Saccharomyces cerevisiae BLM10 Proteasome activator BLM10 [P43583]

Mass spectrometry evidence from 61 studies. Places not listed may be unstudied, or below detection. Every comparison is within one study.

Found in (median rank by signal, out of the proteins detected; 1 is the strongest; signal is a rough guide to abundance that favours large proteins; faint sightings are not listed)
- cultured cells | #1100 of 3400 (54 studies, middle half 760 to 1500)
- meiotic cells | #1700 of 2600 (1 study)

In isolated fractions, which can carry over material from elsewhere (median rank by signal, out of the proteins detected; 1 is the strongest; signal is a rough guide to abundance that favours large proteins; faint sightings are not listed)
- cultured cells, 12,000 g pellet | #200 of 3600 (1 study)
- cultured cells, cytosol | #290 of 2600 (1 study)
- cultured cells, 78,000 g pellet | #430 of 2800 (1 study)
- cultured cells, 6,000 g pellet | #540 of 4000 (1 study)
- cultured cells, chromatin | #600 of 4600 (1 study)
- cultured cells, 1,000 g pellet | #560 of 3900 (1 study)
- cultured cells, nucleus | #520 of 3400 (1 study)
- cultured cells, 3,000 g pellet | #660 of 3900 (1 study)
- cultured cells, 24,000 g pellet | #630 of 3400 (1 study)
- cultured cells, insoluble fraction | #730 of 3200 (1 study)

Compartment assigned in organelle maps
- nucleus | yeast cells

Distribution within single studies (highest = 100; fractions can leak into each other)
- fractions of cultured cells: whole 100, carbonate-washed membranes 63, crude membranes 57, ER membranes, Rtn1 immunoisolation 50

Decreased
- soluble fraction of Saccharomyces cerevisiae cultures | 46 °C for 10 min vs 25 °C | 5.4x (n=3)
- soluble fraction of Saccharomyces cerevisiae cultures | 46 °C for 30 min vs 25 °C | quantified only in 25 °C (n=3)
- W303 Saccharomyces cerevisiae cells synchronized in G1 with alpha factor and released | nocodazole mitotic arrest (90 min) vs early S-phase (30 min) after release from G1 | 1.9x (n=3)

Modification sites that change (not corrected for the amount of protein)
- S11 phosphorylation (P43583): Saccharomyces cerevisiae cells grown in SD medium | 8 days of starvation vs exponential growth, both untreated | 7.1x lower (n=3)
- S29 phosphorylation (P43583): Saccharomyces cerevisiae cells grown in synthetic dextrose complete medium | rapamycin for 1 h vs untreated, in npr1 deletion cells | 1.6x lower (n=3)
- S29 phosphorylation (P43583): W303 Saccharomyces cerevisiae cells synchronized in G1 with alpha factor and released | nocodazole mitotic arrest (90 min) vs early S-phase (30 min) after release from G1 | 2x higher (n=3)
- S29 phosphorylation (P43583): Saccharomyces cerevisiae cells grown in SD medium | 8 days of starvation vs exponential growth, both untreated | 1.8x lower (n=3)
- S29 phosphorylation (P43583): Saccharomyces cerevisiae wild-type cells grown in synthetic dextrose complete medium | nitrogen starvation vs exponential growth, wild type | 1.5x lower (n=6)
- S34 phosphorylation (P43583): Saccharomyces cerevisiae cells grown in synthetic dextrose complete medium | rapamycin for 1 h vs untreated, in npr1 deletion cells | 4.5x higher (n=3)
- S35 phosphorylation (P43583): Saccharomyces cerevisiae cells grown in synthetic dextrose complete medium | rapamycin for 1 h vs untreated, in npr1 deletion cells | 6.7x higher (n=3)
- S35 phosphorylation (P43583): Saccharomyces cerevisiae wild-type cells grown in synthetic dextrose complete medium | nitrogen starvation vs exponential growth, wild type | 5.1x higher (n=6)
- S36 phosphorylation (P43583): Saccharomyces cerevisiae wild-type cells grown in synthetic dextrose complete medium | nitrogen starvation vs exponential growth, wild type | 2.1x higher (n=6)
- S45 phosphorylation (P43583): Saccharomyces cerevisiae cells grown in SD medium | 8 days of starvation vs exponential growth, both untreated | quantified only in day 8 untreated (n=3)
- S56 phosphorylation (P43583): Saccharomyces cerevisiae cells grown in SD medium | 8 days of starvation vs exponential growth, both untreated | 2.3x higher (n=3)
- S56 phosphorylation (P43583): Saccharomyces cerevisiae BY4741 cells | starvation vs exponential growth | 3.4x lower (n=2)
- S62 phosphorylation (P43583): Saccharomyces cerevisiae BY4741 cells | starvation vs exponential growth | 2.2x higher (n=2)
- T64 phosphorylation (P43583): Saccharomyces cerevisiae wild-type cells grown in synthetic dextrose complete medium | nitrogen starvation vs exponential growth, wild type | 3x lower (n=6)
- T66 phosphorylation (P43583): Saccharomyces cerevisiae wild-type cells grown in synthetic dextrose complete medium | nitrogen starvation vs exponential growth, wild type | 2.4x higher (n=6)